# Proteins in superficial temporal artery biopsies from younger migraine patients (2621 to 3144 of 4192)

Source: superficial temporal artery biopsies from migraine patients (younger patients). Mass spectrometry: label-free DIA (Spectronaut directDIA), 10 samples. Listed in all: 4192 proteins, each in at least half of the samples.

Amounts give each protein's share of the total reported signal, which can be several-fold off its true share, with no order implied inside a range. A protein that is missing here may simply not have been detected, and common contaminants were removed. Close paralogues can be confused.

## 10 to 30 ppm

| Gene | Description |
| --- | --- |
| A0A804HKL8 | Adhesion G protein-coupled receptor L3 |
| AAMDC | Mth938 domain-containing protein |
| ABCB8 | Mitochondrial potassium channel ATP-binding subunit |
| AHCYL2 | Adenosylhomocysteinase 3 |
| AHNAK2 | Protein AHNAK2 |
| AHSA1 | Activator of 90 kDa heat shock protein ATPase homolog 1 |
| ALG11 | GDP-Man:Man(3)GlcNAc(2)-PP-Dol alpha-1,2-mannosyltransferase |
| AP1B1 | AP-1 complex subunit beta-1 |
| CALCRL | Calcitonin gene-related peptide type 1 receptor |
| CCDC47 | PAT complex subunit CCDC47 |
| CCDC6 | Coiled-coil domain-containing protein 6 |
| CCL5 | C-C motif chemokine 5 |
| CHMP3 | Charged multivesicular body protein 3 |
| CKAP5 | Cytoskeleton-associated protein 5 |
| CLCC1 | Chloride channel CLIC-like protein 1 |
| COPS6 | COP9 signalosome complex subunit 6 |
| COX4I2 | Cytochrome c oxidase subunit 4 isoform 2, mitochondrial |
| CRIM1 | Cysteine-rich motor neuron 1 protein |
| CTNND1 | Catenin delta-1 |
| CYBC1 | Cytochrome b-245 chaperone 1 |
| CYTH1/CYTH2 | Cytohesin-1 |
| DHX30 | ATP-dependent RNA helicase DHX30 |
| DIP2C | Disco-interacting protein 2 homolog C |
| DMAC2 | Distal membrane-arm assembly complex protein 2 |
| DNAJB2 | DnaJ homolog subfamily B member 2 |
| DNM1 | Dynamin-1 |
| ECHDC2 | Enoyl-CoA hydratase domain-containing protein 2, mitochondrial |
| EHBP1 | EH domain-binding protein 1 |
| EIF3L | Eukaryotic translation initiation factor 3 subunit L |
| ELOB | Elongin-B |
| ELP3 | Elongator complex protein 3 |
| ENG | Endoglin |
| ERBIN | Erbin |
| EXOC6B | Exocyst complex component 6B |
| FAF2 | FAS-associated factor 2 |
| FAM177A1 | Protein FAM177A1 |
| FARSB | Phenylalanine--tRNA ligase beta subunit |
| FBN2 | Fibrillin-2 |
| FBXO2 | F-box only protein 2 |
| G3BP1 | Ras GTPase-activating protein-binding protein 1 |
| GAR1 | H/ACA ribonucleoprotein complex subunit 1 |
| GFM2 | Ribosome-releasing factor 2, mitochondrial |
| GLT8D1 | Glycosyltransferase 8 domain-containing protein 1 |
| GNAI3 | Guanine nucleotide-binding protein G(i) subunit alpha-3 |
| GPT2 | Alanine aminotransferase 2 |
| GRB2 | Growth factor receptor-bound protein 2 |
| H1-10 | Histone H1.10 |
| HECTD3 | E3 ubiquitin-protein ligase HECTD3 |
| HMOX2 | Heme oxygenase 2 |
| HNRNPR | Heterogeneous nuclear ribonucleoprotein R |
| IGHD | Immunoglobulin heavy constant delta |
| ISG15 | Ubiquitin-like protein ISG15 |
| KIF2A | Kinesin-like protein KIF2A |
| LAMP2 | Lysosome-associated membrane glycoprotein 2 |
| LDB3 | LIM domain-binding protein 3 |
| LMF2 | Lipase maturation factor 2 |
| LRG1 | Leucine-rich alpha-2-glycoprotein |
| MAP7D1 | MAP7 domain-containing protein 1 |
| MIA | Melanoma-derived growth regulatory protein |
| MMP23B | Matrix metalloproteinase-23 |
| MPRIP | Myosin phosphatase Rho-interacting protein |
| MRPL48 | Large ribosomal subunit protein mL48 |
| MRPS18C | Small ribosomal subunit protein bS18m |
| MTPAP | Poly(A) RNA polymerase, mitochondrial |
| MYO6 | Unconventional myosin-VI |
| MYO9B | Unconventional myosin-IXb |
| NAAA | N-acylethanolamine-hydrolyzing acid amidase |
| NFIX | Nuclear factor 1 X-type |
| NPEPL1 | Probable aminopeptidase NPEPL1 |
| NRBP2 | Nuclear receptor-binding protein 2 |
| OSBPL8 | Oxysterol-binding protein-related protein 8 |
| OSTF1 | Osteoclast-stimulating factor 1 |
| PALM2AKAP2 | PALM2-AKAP2 fusion protein |
| PCBD1 | Pterin-4-alpha-carbinolamine dehydratase |
| PDE5A | cGMP-specific 3',5'-cyclic phosphodiesterase |
| PDZD8 | PDZ domain-containing protein 8 |
| PFAS | Phosphoribosylformylglycinamidine synthase |
| PLXND1 | Plexin-D1 |
| POLG | DNA polymerase subunit gamma-1 |
| PPM1L | Protein phosphatase 1L |
| PPP3CB | Serine/threonine-protein phosphatase 2B catalytic subunit beta isoform |
| PRNP | Major prion protein |
| PTPN23 | Tyrosine-protein phosphatase non-receptor type 23 |
| PTPRS | Receptor-type tyrosine-protein phosphatase S |
| PYROXD2 | Pyridine nucleotide-disulfide oxidoreductase domain-containing protein 2 |
| QRSL1 | Glutamyl-tRNA(Gln) amidotransferase subunit A, mitochondrial |
| RAB12 | Ras-related protein Rab-12 |
| RAB32 | Ras-related protein Rab-32 |
| RASA4 | Ras GTPase-activating protein 4 |
| RCC1L | RCC1-like G exchanging factor-like protein |
| RELCH | RAB11-binding protein RELCH |
| RPA2 | Replication protein A 32 kDa subunit |
| S1PR3 | Sphingosine 1-phosphate receptor 3 |
| SERPINA5 | Plasma serine protease inhibitor |
| SESTD1 | SEC14 domain and spectrin repeat-containing protein 1 |
| SET | Protein SET |
| SLC25A19 | Mitochondrial thiamine pyrophosphate carrier |
| SLC25A35 | Solute carrier family 25 member 35 |
| SLC25A40 | Mitochondrial glutathione transporter SLC25A40 |
| SMDT1 | Essential MCU regulator, mitochondrial |
| SNAPIN | SNARE-associated protein Snapin |
| STAT1 | Signal transducer and activator of transcription 1-alpha/beta |
| STRN3 | Striatin-3 |
| STX16 | Syntaxin-16 |
| STX18 | Syntaxin-18 |
| SUMF1 | Formylglycine-generating enzyme |
| SVIL | Supervillin |
| SVIP | Small VCP/p97-interacting protein |
| TACO1 | Translational activator of cytochrome c oxidase 1 |
| TANGO2 | Transport and Golgi organization protein 2 homolog |
| TEX13C | Testis-expressed protein 13C |
| TFB1M | Dimethyladenosine transferase 1, mitochondrial |
| TIMM29 | Mitochondrial import inner membrane translocase subunit Tim29 |
| TIMMDC1 | Complex I assembly factor TIMMDC1, mitochondrial |
| TMEM40 | Transmembrane protein 40 |
| TOMM70 | Mitochondrial import receptor subunit TOM70 |
| TPRG1L | Tumor protein p63-regulated gene 1-like protein |
| TSNAX | Translin-associated protein X |
| TXN2 | Thioredoxin, mitochondrial |
| U2AF2 | Splicing factor U2AF 65 kDa subunit |
| UFC1 | Ubiquitin-fold modifier-conjugating enzyme 1 |
| UFD1 | Ubiquitin recognition factor in ER-associated degradation protein 1 |
| UQCC1 | Ubiquinol-cytochrome c reductase complex assembly factor 1 |
| VIPAS39 | Spermatogenesis-defective protein 39 homolog |
| WIPF1 | WAS/WASL-interacting protein family member 1 |
| XPNPEP3 | Xaa-Pro aminopeptidase 3 |
| XPO1 | Exportin-1 |

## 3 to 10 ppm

| Symbol | Protein name |
| --- | --- |
| A0A0C4DGG9 | DNA helicase |
| A0A2R8Y4P4 | Transcription activator BRG1 |
| A0A2R8Y7F9 | Glycophorin-A |
| A0A7P0MRI8 | 1-phosphatidylinositol 4,5-bisphosphate phosphodiesterase |
| ABCD3 | ATP-binding cassette sub-family D member 3 |
| ABI1 | Abl interactor 1 |
| ABLIM1 | Actin-binding LIM protein 1 |
| ABRACL | Costars family protein ABRACL |
| ACAT2 | Acetyl-CoA acetyltransferase, cytosolic |
| ACSL4 | Long-chain-fatty-acid--CoA ligase 4 |
| ACYP2 | Acylphosphatase-2 |
| ADAM17 | Disintegrin and metalloproteinase domain-containing protein 17 |
| ADSS2 | Adenylosuccinate synthetase isozyme 2 |
| AGPAT3 | 1-acyl-sn-glycerol-3-phosphate acyltransferase gamma |
| AIFM2 | Ferroptosis suppressor protein 1 |
| AKR1C3 | Aldo-keto reductase family 1 member C3 |
| ALDH16A1 | Aldehyde dehydrogenase family 16 member A1 |
| ALDH1A2 | Retinal dehydrogenase 2 |
| APOA2 | Apolipoprotein A-II |
| ARAF | Serine/threonine-protein kinase A-Raf |
| ARG1 | Arginase-1 |
| ARHGDIB | Rho GDP-dissociation inhibitor 2 |
| ARHGEF17 | Rho guanine nucleotide exchange factor 17 |
| ARMC10 | Armadillo repeat-containing protein 10 |
| ARMC8 | Armadillo repeat-containing protein 8 |
| ARMCX1 | Armadillo repeat-containing X-linked protein 1 |
| ASMTL | Probable bifunctional dTTP/UTP pyrophosphatase/methyltransferase protein |
| ATG7 | Ubiquitin-like modifier-activating enzyme ATG7 |
| ATG9A | Autophagy-related protein 9A |
| ATP13A1 | Endoplasmic reticulum transmembrane helix translocase |
| ATP2A1 | Sarcoplasmic/endoplasmic reticulum calcium ATPase 1 |
| ATP5MJ | ATP synthase F(0) complex subunit j, mitochondrial |
| ATP6V0A2 | V-type proton ATPase 116 kDa subunit a 2 |
| AZGP1 | Zinc-alpha-2-glycoprotein |
| B3GALT6 | Beta-1,3-galactosyltransferase 6 |
| BAG3 | BAG family molecular chaperone regulator 3 |
| BAG6 | Large proline-rich protein BAG6 |
| BCHE | Cholinesterase |
| BRK1 | Protein BRICK1 |
| BROX | BRO1 domain-containing protein BROX |
| BRWD1 | Bromodomain and WD repeat-containing protein 1 |
| BTD | Biotinidase |
| BTF3L4 | Transcription factor BTF3 homolog 4 |
| BTK | Tyrosine-protein kinase BTK |
| BUB3 | Mitotic checkpoint protein BUB3 |
| BZW1 | eIF5-mimic protein 2 |
| C11orf54 | Ester hydrolase C11orf54 |
| C1S | Complement C1s subcomponent |
| C2orf69 | Mitochondrial protein C2orf69 |
| C4BPB | C4b-binding protein beta chain |
| C6 | Complement component C6 |
| CADM2 | Cell adhesion molecule 2 |
| CAPRIN1 | Caprin-1 |
| CBL | E3 ubiquitin-protein ligase CBL |
| CCN2 | CCN family member 2 |
| CD226 | CD226 antigen |
| CD46 | Membrane cofactor protein |
| CDC23 | Cell division cycle protein 23 homolog |
| CDC42BPA | Serine/threonine-protein kinase MRCK alpha |
| CDH11 | Cadherin-11 |
| CDH5 | Cadherin-5 |
| CDH6 | Cadherin-6 |
| CDK5RAP3 | CDK5 regulatory subunit-associated protein 3 |
| CEMIP2 | Cell surface hyaluronidase CEMIP2 |
| CFI | Complement factor I |
| CHCHD4 | Mitochondrial intermembrane space import and assembly protein 40 |
| CHPF | Chondroitin sulfate synthase 2 |
| CKM | Creatine kinase M-type |
| CLDN5 | Claudin-5 |
| CLINT1 | Clathrin interactor 1 |
| CLIP1 | CAP-Gly domain-containing linker protein 1 |
| CLPX | ATP-dependent clpX-like chaperone, mitochondrial |
| CMBL | Carboxymethylenebutenolidase homolog |
| CMC1 | COX assembly mitochondrial protein homolog |
| CNN2 | Calponin-2 |
| CNNM3 | Metal transporter CNNM3 |
| CNOT9 | CCR4-NOT transcription complex subunit 9 |
| COMMD10 | COMM domain-containing protein 10 |
| COTL1 | Coactosin-like protein |
| CPD | Carboxypeptidase D |
| CPNE6 | Copine-6 |
| CPPED1 | Serine/threonine-protein phosphatase CPPED1 |
| CRELD2 | Protein disulfide isomerase CRELD2 |
| CRIP1 | Cysteine-rich protein 1 |
| CSNK2A2 | Casein kinase II subunit alpha' |
| CUL4B | Cullin-4B |
| CUTC | Copper homeostasis protein cutC homolog |
| CYB5R2 | NADH-cytochrome b5 reductase 2 |
| CYFIP2 | Cytoplasmic FMR1-interacting protein 2 |
| CYGB | Cytoglobin |
| DAAM1 | Disheveled-associated activator of morphogenesis 1 |
| DAB2 | Disabled homolog 2 |
| DCAKD | Dephospho-CoA kinase domain-containing protein |
| DDRGK1 | DDRGK domain-containing protein 1 |
| DDX28 | Probable ATP-dependent RNA helicase DDX28 |
| DDX6 | Probable ATP-dependent RNA helicase DDX6 |
| DERL1 | Derlin-1 |
| DHCR7 | 7-dehydrocholesterol reductase |
| DHRS11 | Dehydrogenase/reductase SDR family member 11 |
| DHX15 | ATP-dependent RNA helicase DHX15 |
| DIAPH2 | Protein diaphanous homolog 2 |
| DKK3 | Dickkopf-related protein 3 |
| DNAJB4 | DnaJ homolog subfamily B member 4 |
| DNASE2 | Deoxyribonuclease-2-alpha |
| DNM3 | Dynamin-3 |
| DOCK1 | Dedicator of cytokinesis protein 1 |
| DOCK9 | Dedicator of cytokinesis protein 9 |
| DPP3 | Dipeptidyl peptidase 3 |
| DTNA | Dystrobrevin alpha |
| EDEM3 | ER degradation-enhancing alpha-mannosidase-like protein 3 |
| EEF1E1 | Eukaryotic translation elongation factor 1 epsilon-1 |
| EHHADH | Peroxisomal bifunctional enzyme |
| EIF2S2 | Eukaryotic translation initiation factor 2 subunit 2 |
| EIF3H | Eukaryotic translation initiation factor 3 subunit H |
| ELAC2 | Zinc phosphodiesterase ELAC protein 2 |
| ELAVL1 | ELAV-like protein 1 |
| EML1 | Echinoderm microtubule-associated protein-like 1 |
| ENOPH1 | Enolase-phosphatase E1 |
| EPS8 | Epidermal growth factor receptor kinase substrate 8 |
| ERBB2 | Receptor tyrosine-protein kinase erbB-2 |
| EXTL2 | Exostosin-like 2 |
| FAAH | Fatty-acid amide hydrolase 1 |
| FASTKD5 | FAST kinase domain-containing protein 5, mitochondrial |
| FCAR | Immunoglobulin alpha Fc receptor |
| FCHO2 | F-BAR domain only protein 2 |
| FGFR1 | Fibroblast growth factor receptor 1 |
| FIBP | Acidic fibroblast growth factor intracellular-binding protein |
| FKBP3 | Peptidyl-prolyl cis-trans isomerase FKBP3 |
| FN3K | Fructosamine-3-kinase |
| FUNDC1 | FUN14 domain-containing protein 1 |
| FUT11 | GDP-fucose protein O-fucosyltransferase 4 |
| FUT8 | Alpha-(1,6)-fucosyltransferase |
| FYCO1 | FYVE and coiled-coil domain-containing protein 1 |
| GAB1 | GRB2-associated-binding protein 1 |
| GALM | Galactose mutarotase |
| GALNS | N-acetylgalactosamine-6-sulfatase |
| GALNT16 | Polypeptide N-acetylgalactosaminyltransferase 16 |
| GAS6 | Growth arrest-specific protein 6 |
| GATB | Glutamyl-tRNA(Gln) amidotransferase subunit B, mitochondrial |
| GATD1 | Glutamine amidotransferase-like class 1 domain-containing protein 1 |
| GBP1 | Guanylate-binding protein 1 |
| GGCT | Gamma-glutamylcyclotransferase |
| GIMAP1 | GTPase IMAP family member 1 |
| GIMAP1-GIMAP5 | GIMAP1-GIMAP5 readthrough |
| GIPC3 | PDZ domain-containing protein GIPC3 |
| GLT8D2 | Glycosyltransferase 8 domain-containing protein 2 |
| GLYR1 | Cytokine-like nuclear factor N-PAC |
| GMFB | Glia maturation factor beta |
| GMPR | GMP reductase 1 |
| GNL1 | Guanine nucleotide-binding protein-like 1 |
| GP5 | Platelet glycoprotein V |
| GPLD1 | Phosphatidylinositol-glycan-specific phospholipase D |
| GRK2 | Beta-adrenergic receptor kinase 1 |
| GTPBP10 | GTP-binding protein 10 |
| GUCY1A1 | Guanylate cyclase soluble subunit alpha-1 |
| HBM | Hemoglobin subunit mu |
| HBQ1 | Hemoglobin subunit theta-1 |
| HCCS | Holocytochrome c-type synthase |
| HCFC1 | Host cell factor 1 |
| HDHD2 | Haloacid dehalogenase-like hydrolase domain-containing protein 2 |
| HDLBP | Vigilin |
| HEBP1 | Heme-binding protein 1 |
| HECTD1 | E3 ubiquitin-protein ligase HECTD1 |
| HGS | Hepatocyte growth factor-regulated tyrosine kinase substrate |
| HINT1 | Adenosine 5'-monophosphoramidase HINT1 |
| HNRNPAB | Heterogeneous nuclear ribonucleoprotein A/B |
| HNRNPDL | Heterogeneous nuclear ribonucleoprotein D-like |
| HNRNPH1 | Heterogeneous nuclear ribonucleoprotein H |
| HNRNPM | Heterogeneous nuclear ribonucleoprotein M |
| HOOK3 | Protein Hook homolog 3 |
| HSPA4L | Heat shock 70 kDa protein 4L |
| HYI | Putative hydroxypyruvate isomerase |
| ICAM3 | Intercellular adhesion molecule 3 |
| IGFALS | Insulin-like growth factor-binding protein complex acid labile subunit |
| IGFBP5 | Insulin-like growth factor-binding protein 5 |
| IGFBP6 | Insulin-like growth factor-binding protein 6 |
| IGLV8-61 | Immunoglobulin lambda variable 8-61 |
| IKBKB | Inhibitor of nuclear factor kappa-B kinase subunit beta |
| IPO9 | Importin-9 |
| IRGQ | Immunity-related GTPase family Q protein |
| ISCU | Iron-sulfur cluster assembly enzyme ISCU |
| ITGA4 | Integrin alpha-4 |
| ITPR2 | Inositol 1,4,5-trisphosphate-gated calcium channel ITPR2 |
| JAG1 | Protein jagged-1 |
| JMJD8 | JmjC domain-containing protein 8 |
| KLKB1 | Plasma kallikrein |
| KTN1 | Kinectin |
| LDHD | Probable D-lactate dehydrogenase, mitochondrial |
| LGALS8 | Galectin-8 |
| LGALSL | Galectin-related protein |
| LGI1 | Leucine-rich glioma-inactivated protein 1 |
| LHFPL6 | LHFPL tetraspan subfamily member 6 protein |
| LHPP | Phospholysine phosphohistidine inorganic pyrophosphate phosphatase |
| LIAS | Lipoyl synthase, mitochondrial |
| LILRB5 | Leukocyte immunoglobulin-like receptor subfamily B member 5 |
| LIMA1 | LIM domain and actin-binding protein 1 |
| LIN7A | Protein lin-7 homolog A |
| LRBA | Lipopolysaccharide-responsive and beige-like anchor protein |
| LRRC25 | Leucine-rich repeat-containing protein 25 |
| LYRM7 | Complex III assembly factor LYRM7 |
| MAN1A1 | Mannosyl-oligosaccharide 1,2-alpha-mannosidase IA |
| MAN2A2 | Alpha-mannosidase 2x |
| MAN2C1 | Alpha-mannosidase 2C1 |
| MAP6 | Microtubule-associated protein 6 |
| MAPK14 | Mitogen-activated protein kinase 14 |
| MARS1 | Methionine--tRNA ligase, cytoplasmic |
| MCEMP1 | Mast cell-expressed membrane protein 1 |
| MCTS1 | Malignant T-cell-amplified sequence 1 |
| MMRN2 | Multimerin-2 |
| MRPL18 | Large ribosomal subunit protein uL18m |
| MRPL22 | Large ribosomal subunit protein uL22m |
| MRPL27 | Large ribosomal subunit protein bL27m |
| MRPS21 | Small ribosomal subunit protein bS21m |
| MRRF | Ribosome-recycling factor, mitochondrial |
| MT-ND4 | NADH-ubiquinone oxidoreductase chain 4 |
| MT-ND5 | NADH-ubiquinone oxidoreductase chain 5 |
| MTNAP1 | Mitochondrial nucleoid-associated protein 1 |
| MUSTN1 | Musculoskeletal embryonic nuclear protein 1 |
| MXRA8 | Matrix remodeling-associated protein 8 |
| MYCBP2 | E3 ubiquitin-protein ligase MYCBP2 |
| MYO18A | Unconventional myosin-XVIIIa |
| NAGLU | Alpha-N-acetylglucosaminidase |
| NDRG3 | Protein NDRG3 |
| NDUFAF1 | Complex I intermediate-associated protein 30, mitochondrial |
| NEFM | Neurofilament medium polypeptide |
| NES | Nestin |
| NHERF1 | Na(+)/H(+) exchange regulatory cofactor NHE-RF1 |
| NME6 | Nucleoside diphosphate kinase 6 |
| NOL3 | Nucleolar protein 3 |
| NOS3 | Nitric oxide synthase 3 |
| NTRK3 | NT-3 growth factor receptor |
| NUP210 | Nuclear pore membrane glycoprotein 210 |
| OGA | Protein O-GlcNAcase |
| OLFM4 | Olfactomedin-4 |
| OLFML2B | Olfactomedin-like protein 2B |
| OPTN | Optineurin |
| OTOF | Otoferlin |
| OXA1L | Mitochondrial inner membrane protein OXA1L |
| OXSM | 3-oxoacyl-[acyl-carrier-protein] synthase, mitochondrial |
| OXSR1 | Serine/threonine-protein kinase OSR1 |
| PABPC4 | Polyadenylate-binding protein 4 |
| PAM | Peptidyl-glycine alpha-amidating monooxygenase |
| PANK4 | 4'-phosphopantetheine phosphatase |
| PCSK1N | ProSAAS |
| PDGFRA | Platelet-derived growth factor receptor alpha |
| PDK4 | [Pyruvate dehydrogenase (acetyl-transferring)] kinase isozyme 4, mitochondrial |
| PFDN6 | Prefoldin subunit 6 |
| PGS1 | CDP-diacylglycerol--glycerol-3-phosphate 3-phosphatidyltransferase, mitochondrial |
| PHKB | Phosphorylase b kinase regulatory subunit beta |
| PIK3C3 | Phosphatidylinositol 3-kinase catalytic subunit type 3 |
| PIN1 | Peptidyl-prolyl cis-trans isomerase NIMA-interacting 1 |
| PITHD1 | PITH domain-containing protein 1 |
| PITPNA | Phosphatidylinositol transfer protein alpha isoform |
| PLAA | Phospholipase A-2-activating protein |
| PLSCR3 | Phospholipid scramblase |
| PLXNA1 | Plexin-A1 |
| POGLUT2 | Protein O-glucosyltransferase 2 |
| POLR2B | DNA-directed RNA polymerase II subunit RPB2 |
| POLR2H | DNA-directed RNA polymerases I, II, and III subunit RPABC3 |
| PON1 | Serum paraoxonase/arylesterase 1 |
| PPFIBP1 | Liprin-beta-1 |
| PPME1 | Protein phosphatase methylesterase 1 |
| PPP1R12A | Protein phosphatase 1 regulatory subunit 12A |
| PPP2R2A | Serine/threonine-protein phosphatase 2A 55 kDa regulatory subunit B alpha isoform |
| PPP2R5A | Serine/threonine-protein phosphatase 2A 56 kDa regulatory subunit alpha isoform |
| PPP3CC | Serine/threonine-protein phosphatase 2B catalytic subunit gamma isoform |
| PPP6C | Serine/threonine-protein phosphatase 6 catalytic subunit |
| PRKCB | Protein kinase C beta type |
| PRKCD | Protein kinase C delta type |
| PRMT1 | Protein arginine N-methyltransferase 1 |
| PRMT5 | Protein arginine N-methyltransferase 5 |
| PRUNE2 | Protein prune homolog 2 |
| PSMD10 | 26S proteasome non-ATPase regulatory subunit 10 |
| PSMG1 | Proteasome assembly chaperone 1 |
| PTMS | Parathymosin |
| PTPN1 | Tyrosine-protein phosphatase non-receptor type 1 |
| PTPRN | Receptor-type tyrosine-protein phosphatase-like N |
| PTRH1 | Peptidyl-tRNA hydrolase |
| PXMP2 | Peroxisomal membrane protein 2 |
| PYCR3 | Pyrroline-5-carboxylate reductase 3 |
| QSOX1 | Sulfhydryl oxidase 1 |
| RAB22A | Ras-related protein Rab-22A |
| RAB3A | Ras-related protein Rab-3A |
| RAB3D | Ras-related protein Rab-3D |
| RAB3GAP2 | Rab3 GTPase-activating protein non-catalytic subunit |
| RABGAP1 | Rab GTPase-activating protein 1 |
| RABGGTB | Geranylgeranyl transferase type-2 subunit beta |
| RAD50 | DNA repair protein RAD50 |
| RALGAPA1 | Ral GTPase-activating protein subunit alpha-1 |
| RARRES2 | Retinoic acid receptor responder protein 2 |
| RBSN | Rabenosyn-5 |
| RELA | Transcription factor p65 |
| RGS19 | Regulator of G-protein signaling 19 |
| RHOB | Rho-related GTP-binding protein RhoB |
| RNASE4 | Ribonuclease 4 |
| RPL26 | Large ribosomal subunit protein uL24 |
| RPL3 | Large ribosomal subunit protein uL3 |
| RPS17 | Small ribosomal subunit protein eS17 |
| RPS28 | Small ribosomal subunit protein eS28 |
| RPTOR | Regulatory-associated protein of mTOR |
| RRBP1 | Ribosome-binding protein 1 |
| S100A12 | Protein S100-A12 |
| S100A16 | Protein S100-A16 |
| SAR1B | Small COPII coat GTPase SAR1B |
| SARDH | Sarcosine dehydrogenase, mitochondrial |
| SCAP | Sterol regulatory element-binding protein cleavage-activating protein |
| SCN8A | Sodium channel protein type 8 subunit alpha |
| SCYL1 | N-terminal kinase-like protein |
| SEC24C | Protein transport protein Sec24C |
| SELENOO | Protein adenylyltransferase SelO, mitochondrial |
| SELENOP | Selenoprotein P |
| SERPINE2 | Glia-derived nexin |
| SF3B1 | Splicing factor 3B subunit 1 |
| SFT2D2 | Vesicle transport protein SFT2B |
| SFXN4 | Sideroflexin-4 |
| SH3PXD2A | SH3 and PX domain-containing protein 2A |
| SH3PXD2B | SH3 and PX domain-containing protein 2B |
| SIRPA | Tyrosine-protein phosphatase non-receptor type substrate 1 |
| SIRT5 | NAD-dependent protein deacylase sirtuin-5, mitochondrial |
| SLC16A7 | Monocarboxylate transporter 2 |
| SLC37A4 | Glucose-6-phosphate exchanger SLC37A4 |
| SLC38A10 | Solute carrier family 38 member 10 |
| SLC39A14 | Metal cation symporter ZIP14 |
| SLC40A1 | Ferroportin |
| SLC8A1 | Sodium/calcium exchanger 1 |
| SLC9A9 | Sodium/hydrogen exchanger 9 |
| SMAD2 | Mothers against decapentaplegic homolog 2 |
| SMARCA5 | SWI/SNF-related matrix-associated actin-dependent regulator of chromatin subfamily A member 5 |
| SMPD1 | Sphingomyelin phosphodiesterase |
| SNRNP200 | U5 small nuclear ribonucleoprotein 200 kDa helicase |
| SNRPA1 | U2 small nuclear ribonucleoprotein A' |
| SNTB1 | Beta-1-syntrophin |
| SNU13 | NHP2-like protein 1 |
| SNX33 | Sorting nexin-33 |
| SORCS2 | VPS10 domain-containing receptor SorCS2 |
| SPART | Spartin |
| SPG7 | Mitochondrial inner membrane m-AAA protease component paraplegin |
| SPTLC2 | Serine palmitoyltransferase 2 |
| SRP68 | Signal recognition particle subunit SRP68 |
| SRPRA | Signal recognition particle receptor subunit alpha |
| STBD1 | Starch-binding domain-containing protein 1 |
| STK3 | Serine/threonine-protein kinase 3 |
| STON1 | Stonin-1 |
| STRAP | Serine-threonine kinase receptor-associated protein |
| STRN | Striatin |
| STX8 | Syntaxin-8 |
| SULT1A3/SULT1A4 | Sulfotransferase 1A3 |
| SWAP70 | Switch-associated protein 70 |
| SYNE1 | Nesprin-1 |
| SYVN1 | E3 ubiquitin-protein ligase synoviolin |
| TAB1 | TGF-beta-activated kinase 1 and MAP3K7-binding protein 1 |
| TAMM41 | Phosphatidate cytidylyltransferase, mitochondrial |
| TAOK3 | Serine/threonine-protein kinase TAO3 |
| TAP1 | Antigen peptide transporter 1 |
| TAP2 | Antigen peptide transporter 2 |
| TATDN1 | Deoxyribonuclease TATDN1 |
| TBC1D1 | TBC1 domain family member 1 |
| TBC1D15 | TBC1 domain family member 15 |
| TBC1D24 | TBC1 domain family member 24 |
| TBCE | Tubulin-specific chaperone E |
| TCIRG1 | V-type proton ATPase 116 kDa subunit a 3 |
| TCP11L1 | T-complex protein 11-like protein 1 |
| TGFB2 | Transforming growth factor beta-2 proprotein |
| THBS4 | Thrombospondin-4 |
| THEM4 | Acyl-coenzyme A thioesterase THEM4 |
| THOP1 | Thimet oligopeptidase |
| TIMM10B | Mitochondrial import inner membrane translocase subunit Tim10 B |
| TKFC | Triokinase/FMN cyclase |
| TMEM259 | Membralin |
| TMEM70 | Transmembrane protein 70, mitochondrial |
| TOR4A | Torsin-4A |
| TRAPPC1 | Trafficking protein particle complex subunit 1 |
| TRIM21 | E3 ubiquitin-protein ligase TRIM21 |
| TRIM28 | Transcription intermediary factor 1-beta |
| TRMT11 | tRNA (guanine(10)-N(2))-methyltransferase TRMT11 |
| TRPV2 | Transient receptor potential cation channel subfamily V member 2 |
| TSTD1 | Thiosulfate:glutathione sulfurtransferase |
| TUBA8 | Tubulin alpha chain |
| UBA2 | SUMO-activating enzyme subunit 2 |
| UBA7 | Ubiquitin-like modifier-activating enzyme 7 |
| UBE3C | Ubiquitin-protein ligase E3C |
| UBE4A | Ubiquitin conjugation factor E4 A |
| UNC45A | Protein unc-45 homolog A |
| UNG | Uracil-DNA glycosylase |
| USP15 | Ubiquitin carboxyl-terminal hydrolase 15 |
| USP24 | Ubiquitin carboxyl-terminal hydrolase 24 |
| USP7 | Ubiquitin carboxyl-terminal hydrolase 7 |
| VAC14 | Protein VAC14 homolog |
| VPS18 | Vacuolar protein sorting-associated protein 18 homolog |
| VPS29 | Vacuolar protein sorting-associated protein 29 |
| VPS36 | Vacuolar protein-sorting-associated protein 36 |
| WDR48 | WD repeat-containing protein 48 |
| WNK1 | Serine/threonine-protein kinase WNK1 |
| XPNPEP1 | Xaa-Pro aminopeptidase 1 |
| XXYLT1 | Xyloside xylosyltransferase 1 |
| YES1 | Tyrosine-protein kinase Yes |
| ZNF207 | BUB3-interacting and GLEBS motif-containing protein ZNF207 |